Title: Proteins of the extracellular matrix deposited by wild-type mouse tail dermal fibroblasts

Wild-type primary dermal fibroblasts from mouse tail were cultured for about a week after confluency. The cells were then stripped off with a mild detergent and ammonia, leaving the matrix they had laid down on the dish, which was dissolved and analysed. The cells served as controls in a study of POGLUT2 and POGLUT3, enzymes that O-glucosylate EGF-like repeats of fibrillins and related matrix proteins.

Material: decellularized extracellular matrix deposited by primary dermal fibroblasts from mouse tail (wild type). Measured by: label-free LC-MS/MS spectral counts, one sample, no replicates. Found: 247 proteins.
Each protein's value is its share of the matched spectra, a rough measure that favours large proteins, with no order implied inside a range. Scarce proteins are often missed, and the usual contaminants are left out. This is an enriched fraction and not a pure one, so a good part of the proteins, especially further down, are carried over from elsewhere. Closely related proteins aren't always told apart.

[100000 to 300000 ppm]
Gene	Name	Annotated in
Fbn1	Fibrillin-1	secreted and extracellular space

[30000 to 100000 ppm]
Symbol	Protein	Annotated in
Fn1	Fibronectin	secreted and extracellular space
Vim	Vimentin	cytoplasm and cytoskeleton

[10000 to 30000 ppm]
Gene name	Name	Annotated in
Actb	Actin, cytoplasmic 1	cytoplasm and cytoskeleton
Ccdc80	Coiled-coil domain-containing protein 80	secreted and extracellular space
Ccn1	CCN family member 1	secreted
Cpz	Carboxypeptidase Z	secreted and extracellular space
Dkk2	Dickkopf-related protein 2	secreted
Emilin1	EMILIN-1	secreted and extracellular space
Fbln2	Fibulin-2	secreted and extracellular space
Grem1	Gremlin-1	secreted
Grem2	Gremlin-2	secreted
Hspg2	Basement membrane-specific heparan sulfate proteoglycan core protein	secreted and extracellular space
Htra1	Serine protease HTRA1	cell membrane and secreted
Igfbp5	Insulin-like growth factor-binding protein 5	secreted and cytoplasm
Igsf10	Immunoglobulin superfamily member 10	secreted
Ltbp2	Latent-transforming growth factor beta-binding protein 2	secreted and extracellular space
Postn	Periostin	Golgi and secreted
Slit3	Slit homolog 3 protein	secreted
Sulf2	Extracellular sulfatase Sulf-2	endoplasmic reticulum and Golgi
Tnc	Tenascin	secreted and extracellular space
Wnt5a	Protein Wnt-5a	secreted and extracellular space

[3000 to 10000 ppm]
Gene	Protein	Annotated in
Adamts1	A disintegrin and metalloproteinase with thrombospondin motifs 1	secreted and extracellular space
Adamts4	A disintegrin and metalloproteinase with thrombospondin motifs 4	secreted and extracellular space
Adamtsl3	ADAMTS-like 3	
Adamtsl4	ADAMTS-like protein 4	secreted and extracellular space
Ccn2	CCN family member 2	secreted and extracellular space
Col1a1	Collagen alpha-1(I) chain	secreted and extracellular space
Col6a3	Collagen alpha-3(VI) chain	
Crlf1	Cytokine receptor-like factor 1	secreted
Cxcl14	C-X-C motif chemokine 14	secreted
Dipk2a	Divergent protein kinase domain 2A	Golgi and cytoplasmic vesicle
Eef1a1	Elongation factor 1-alpha 1	cytoplasm and nucleus
Efemp2	EGF-containing fibulin-like extracellular matrix protein 2	secreted and extracellular space
Emilin2	EMILIN-2	secreted and extracellular space
Fbn2	Fibrillin-2	secreted and extracellular space
Gapdh	Glyceraldehyde-3-phosphate dehydrogenase	cytoplasm and cytosol
Igf2	Insulin-like growth factor 2	secreted
Igfbp3	Insulin-like growth factor-binding protein 3	secreted
Lgals9	Galectin-9	cytoplasm and nucleus
Loxl1	Lysyl oxidase homolog 1	secreted and extracellular space
Lrrc17	Leucine-rich repeat-containing protein 17	secreted and extracellular space
Matn2	Matrilin-2	secreted
Myh9	Myosin-9	cytoplasm and cytoskeleton
Ntn1	Netrin-1	secreted and cytoplasm
Ntn3	Netrin-3	secreted and extracellular space
Prss23	Serine protease 23	secreted
Rac1	Ras-related C3 botulinum toxin substrate 1	cell membrane and melanosome
Ran	GTP-binding nuclear protein Ran	nucleus and cytoplasm
Rps19	Small ribosomal subunit protein eS19	cytoplasm and nucleus
Sema3b	Semaphorin-3B	secreted
Sema3c	Semaphorin-3C	secreted
Sema3d	Semaphorin-3D	secreted
Serpine1	Plasminogen activator inhibitor 1	secreted
Smoc2	SPARC-related modular calcium-binding protein 2	secreted and extracellular space
Srpx	Sushi-repeat-containing protein SRPX	
Sulf1	Extracellular sulfatase Sulf-1	endoplasmic reticulum and Golgi
Tfpi	Tissue factor pathway inhibitor	secreted
Tfpi2	Tissue factor pathway inhibitor 2	secreted
Thbs1	Thrombospondin-1	secreted and cell surface
Timp3	Metalloproteinase inhibitor 3	secreted and extracellular space
Vcan	Versican core protein	secreted and extracellular space
Ybx1	Y-box-binding protein 1	cytoplasm and nucleus

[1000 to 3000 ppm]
Symbol	Description	Annotated in
Adamts5	A disintegrin and metalloproteinase with thrombospondin motifs 5	secreted and extracellular space
Adamtsl1	ADAMTS-like protein 1	secreted and extracellular space
Angptl2	Angiopoietin-related protein 2	secreted
Bmp1	Bone morphogenetic protein 1	Golgi and secreted
Cald1	Caldesmon 1	
Cdc42	Cell division control protein 42 homolog	cell membrane and midbody
Cfl1	Cofilin-1	nucleus and cytoplasm
Col12a1	Collagen alpha-1(XII) chain	secreted and extracellular space
Col1a2	Collagen alpha-2(I) chain	secreted and extracellular space
Cpa6	Carboxypeptidase A6	secreted and extracellular space
Csrp1	Cysteine and glycine-rich protein 1	nucleus
Edil3	EGF-like repeat and discoidin I-like domain-containing protein 3	secreted
Ehd3	EH domain-containing protein 3	recycling endosome membrane and cell membrane
Eno1	Alpha-enolase	cytoplasm and cell membrane
Fermt3	Fermitin family homolog 3	cell projection and podosome
Fhl1	Four and a half LIM domains protein 1	cytoplasm and nucleus
Fndc1	Fibronectin type III domain-containing protein 1	
Gdf15	Growth/differentiation factor 15	secreted
Gdf6	Growth/differentiation factor 6	secreted
Grn	Progranulin	secreted and lysosome
Gsn	Gelsolin	cytoplasm and cytoskeleton
H2bc4	Histone H2B type 1-C/E/G	nucleus and chromosome
Hmga2	High mobility group protein HMGI-C	nucleus
Hmgb1	High mobility group protein B1	nucleus and cytoplasm
Hspa8	Heat shock cognate 71 kDa protein	cytoplasm and melanosome
Ilk	Scaffold protein ILK	cell junction and focal adhesion
Itgb5	Integrin beta-5	cell membrane
Ldha	L-lactate dehydrogenase A chain	cytoplasm
Ldhb	L-lactate dehydrogenase B chain	cytoplasm and mitochondrion
Lox	Protein-lysine 6-oxidase	secreted and extracellular space
Ltbp1	Latent-transforming growth factor beta-binding protein 1	secreted and extracellular space
Mdk	Midkine	secreted
Mgp	Matrix Gla protein	secreted
Myo1c	Unconventional myosin-Ic	cytoplasm and nucleus
Pdgfd	Platelet-derived growth factor D	secreted
Pgk1	Phosphoglycerate kinase 1	cytoplasm and cytosol
Pkm	Pyruvate kinase PKM	cytoplasm and nucleus
Plat	Tissue-type plasminogen activator	secreted and extracellular space
Prg4	Proteoglycan 4	secreted
Prnp	Major prion protein	cell membrane and Golgi
Pxdn	Peroxidasin homolog	secreted and extracellular space
Rab8b	Ras-related protein Rab-8B	cell membrane and cytoplasmic vesicle
Rhoc	Rho-related GTP-binding protein RhoC	cell membrane and cleavage furrow
Rpl11	Large ribosomal subunit protein uL5	nucleus and nucleolus
Rpl13	Large ribosomal subunit protein eL13	cytoplasm
Rpl22	Large ribosomal subunit protein eL22	cytoplasm
Rpl23	Large ribosomal subunit protein uL14	cytoplasm
Rpl23a	Large ribosomal subunit protein uL23	cytoplasm and nucleus
Rpl29	Large ribosomal subunit protein eL29	cytoplasm
Rpl30	Large ribosomal subunit protein eL30	cytoplasm
Rpl31	Large ribosomal subunit protein eL31	cytoplasm
Rpl38	Large ribosomal subunit protein eL38	cytoplasm
Rpl6	Large ribosomal subunit protein eL6	cytoplasm and cytosol
Rpl8	Large ribosomal subunit protein uL2	cytoplasm
Rps10	Small ribosomal subunit protein eS10	cytoplasm and nucleus
Rps13	Small ribosomal subunit protein uS15	cytoplasm and nucleus
Rps14	Small ribosomal subunit protein uS11	cytoplasm and nucleus
Rps15a	Small ribosomal subunit protein uS8	cytoplasm and nucleus
Rps18	Small ribosomal subunit protein uS13	cytoplasm
Rps27	Small ribosomal subunit protein eS27	cytoplasm and nucleus
Rps27a	Ubiquitin-ribosomal protein eS31 fusion protein	cytoplasm and nucleus
Rps29	Small ribosomal subunit protein uS14	cytoplasm and cytosol
Rps3	Small ribosomal subunit protein uS3	cytoplasm and nucleus
Rps6	Small ribosomal subunit protein eS6	cytoplasm and nucleus
Rps7	Small ribosomal subunit protein eS7	cytoplasm and cytoskeleton
Rps8	Small ribosomal subunit protein eS8	cytoplasm and membrane
Serpine2	Glia-derived nexin	secreted and extracellular space
Slc25a3	Solute carrier family 25 member 3	mitochondrion
Slc25a4	ADP/ATP translocase 1	mitochondrion and membrane
Slit2	Slit homolog 2 protein	secreted
Spon1	Spondin-1	secreted and extracellular space
Srsf3	Serine/arginine-rich splicing factor 3	nucleus and cytoplasm
Thbs2	Thrombospondin-2	
Thsd4	Thrombospondin type-1 domain-containing protein 4	secreted and extracellular space
Tnmd	Tenomodulin	membrane and nucleus
Tuba1a	Tubulin alpha-1A chain	cytoplasm and cytoskeleton
Tubb5	Tubulin beta-5 chain	cytoplasm and cytoskeleton

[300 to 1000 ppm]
Symbol	Description	Annotated in
Acta2	Actin, aortic smooth muscle	cytoplasm and cytoskeleton
Adh5	Alcohol dehydrogenase class-3	cytoplasm
Ahcy	Adenosylhomocysteinase	cytoplasm and melanosome
Alkal1	ALK and LTK ligand 1	secreted and cell membrane
Anxa2	Annexin A2	secreted and extracellular space
Apoe	Apolipoprotein E	secreted and extracellular space
Arf1	ADP-ribosylation factor 1	Golgi and synapse
Arpc3	Actin-related protein 2/3 complex subunit 3	cytoplasm and cytoskeleton
Ass1	Argininosuccinate synthase	cytoplasm and cytosol
Atp5me	ATP synthase F(0) complex subunit e, mitochondrial	mitochondrion
C4a	Complement C4-A	secreted and synapse
Cd55	Complement decay-accelerating factor, GPI-anchored	cell membrane
Cemip	Cell migration-inducing and hyaluronan-binding protein	nucleus and cytoplasm
Ckm	Creatine kinase M-type	cytoplasm
Clic1	Chloride intracellular channel protein 1	nucleus and cytoplasm
Col3a1	Collagen alpha-1(III) chain	secreted and extracellular space
Col6a1	Collagen alpha-1(VI) chain	secreted and extracellular space
Col6a2	Collagen alpha-2(VI) chain	secreted and extracellular space
Crip2	Cysteine-rich protein 2	
Cthrc1	Collagen triple helix repeat-containing protein 1	secreted and extracellular space
Ddx5	Probable ATP-dependent RNA helicase DDX5	nucleus and nucleolus
Dstn	Destrin	
Eef1g	Elongation factor 1-gamma	
Ehd1	EH domain-containing protein 1	recycling endosome membrane and early endosome membrane
Ehd2	EH domain-containing protein 2	cell membrane and membrane
Eno3	Beta-enolase	cytoplasm
Epb41l3	Band 4.1-like protein 3	cytoplasm and cytoskeleton
Ext1	Exostosin-1	Golgi and endoplasmic reticulum
F10	Coagulation factor X	secreted
Fau	Ubiquitin-like FUBI-ribosomal protein eS30 fusion protein	nucleus and cytoplasm
Fbl	rRNA 2'-O-methyltransferase fibrillarin	nucleus and nucleolus
Glipr2	Golgi-associated plant pathogenesis-related protein 1	Golgi
Glt8d1	Glycosyltransferase 8 domain-containing protein 1	membrane
H1-2	Histone H1.2	nucleus and chromosome
H2ac4	Histone H2A type 1-B	nucleus and chromosome
Hnrnpd	Heterogeneous nuclear ribonucleoprotein D0	nucleus and cytoplasm
Hs3st3a1	Heparan sulfate glucosamine 3-O-sulfotransferase 3A1	Golgi
Hsp90ab1	Heat shock protein HSP 90-beta	cytoplasm and melanosome
Hspa1b	Heat shock 70 kDa protein 1B	cytoplasm and cytoskeleton
Igfbp2	Insulin-like growth factor-binding protein 2	secreted
Itgav	Integrin alpha-V	cell membrane and cell junction
Kras	GTPase KRas	cell membrane and endomembrane system
Lgals1	Galectin-1	secreted and extracellular space
Lims1	LIM and senescent cell antigen-like-containing domain protein 1	cell junction and focal adhesion
Lmna	Prelamin-A/C	nucleus and nucleoplasm
Loxl2	Lysyl oxidase homolog 2	secreted and extracellular space
Loxl3	Lysyl oxidase homolog 3	secreted and extracellular space
Lrrc59	Leucine-rich repeat-containing protein 59	microsome membrane and endoplasmic reticulum
Mfap2	Microfibrillar-associated protein 2	secreted and extracellular space
Mfap5	Microfibrillar-associated protein 5	secreted and extracellular space
Mmp14	Matrix metalloproteinase-14	cell membrane and melanosome
Mmp23	Matrix metalloproteinase-23	endoplasmic reticulum and membrane
Msn	Moesin	cell membrane and cytoplasm
Mt2	Metallothionein-2	
Mtap	S-methyl-5'-thioadenosine phosphorylase	cytoplasm and nucleus
Myadm	Myeloid-associated differentiation marker	membrane
Myl12a	Myosin, light chain 12A, regulatory, non-sarcomeric	
Myl6	Myosin light polypeptide 6	
Npnt	Nephronectin	secreted and extracellular space
Pabpc1	Polyadenylate-binding protein 1	cytoplasm and stress granule
Phgdh	D-3-phosphoglycerate dehydrogenase	
Ppia	Peptidyl-prolyl cis-trans isomerase A	cytoplasm and secreted
Prelp	Prolargin	secreted and extracellular space
Ptn	Pleiotrophin	secreted
Ptp4a1	Protein tyrosine phosphatase type IVA 1	cell membrane and early endosome
Rab7a	Ras-related protein Rab-7a	cytoplasmic vesicle and phagosome membrane
Rap1a	Ras-related protein Rap-1A	cell membrane and cell junction
Rhog	Rho-related GTP-binding protein RhoG	cell membrane
Rpl12	Large ribosomal subunit protein uL11	cytoplasm
Rpl15	Large ribosomal subunit protein eL15	cytoplasm
Rpl18	Large ribosomal subunit protein eL18	cytoplasm and cytosol
Rpl19	Large ribosomal subunit protein eL19	cytoplasm
Rpl24	Large ribosomal subunit protein eL24	cytoplasm
Rpl26	Large ribosomal subunit protein uL24	cytoplasm
Rpl27	Large ribosomal subunit protein eL27	cytoplasm and cytosol
Rpl34	Large ribosomal subunit protein eL34	cytoplasm and cytosol
Rpl37a	Large ribosomal subunit protein eL43	cytoplasm
Rpl7a	Large ribosomal subunit protein eL8	cytoplasm
Rpl9	Large ribosomal subunit protein uL6	cytoplasm
Rps17	Small ribosomal subunit protein eS17	cytoplasm and nucleus
Rps2	Small ribosomal subunit protein uS5	cytoplasm and nucleus
Rps20	Small ribosomal subunit protein uS10	cytoplasm
Rps24	Small ribosomal subunit protein eS24	cytoplasm and nucleus
Rps25	Small ribosomal subunit protein eS25	cytoplasm
Rps26	Small ribosomal subunit protein eS26	cytoplasm and cytosol
Rps28	Small ribosomal subunit protein eS28	cytoplasm and cytosol
Rps3a	Small ribosomal subunit protein eS1	cytoplasm and nucleus
Rps4x	Small ribosomal subunit protein eS4	cytoplasm and nucleus
Rps5	Small ribosomal subunit protein uS7	cytoplasm and nucleus
Rps9	Small ribosomal subunit protein uS4	cytoplasm and nucleus
Sbds	Ribosome maturation protein SBDS	cytoplasm and nucleus
Sema3a	Semaphorin-3A	secreted
Sema3e	Semaphorin-3E	secreted
Serpinf1	Pigment epithelium-derived factor	secreted and melanosome
Sfxn3	Sideroflexin-3	mitochondrion
Slc25a5	ADP/ATP translocase 2	mitochondrion and membrane
Snrpd2	Small nuclear ribonucleoprotein Sm D2	cytoplasm and cytosol
Ssb	Lupus La protein homolog	nucleus
Tgfbi	Transforming growth factor-beta-induced protein ig-h3	secreted and extracellular space
Tln1	Talin-1	cell projection and ruffle membrane
Tnfrsf11b	Tumor necrosis factor receptor superfamily member 11B	secreted
Tnni3	Troponin I, cardiac muscle	
Vasp	Vasodilator-stimulated phosphoprotein	cytoplasm and cytoskeleton
Vat1	Synaptic vesicle membrane protein VAT-1 homolog	cytoplasm and mitochondrion
Wnt11	Protein Wnt-11	secreted and extracellular space
Wnt4	Protein Wnt-4	secreted and extracellular space
Wnt9a	Protein Wnt-9a	secreted and extracellular space

Fibrillin-1 and fibronectin lead, accompanied by microfibril- and elastic fibre-associated proteins such as fibulin-2, LTBP2, EMILIN-1, ADAMTSL4 and LOXL1. Several secreted signalling regulators that bind matrix, including gremlin-1 and -2, DKK2, WNT5A, IGFBP5 and semaphorins, are also prominent. Vimentin, actin and ribosomal proteins indicate that some cell remnants survive decellularization. Values are each protein's share of the sample's spectral counts, not absolute amounts.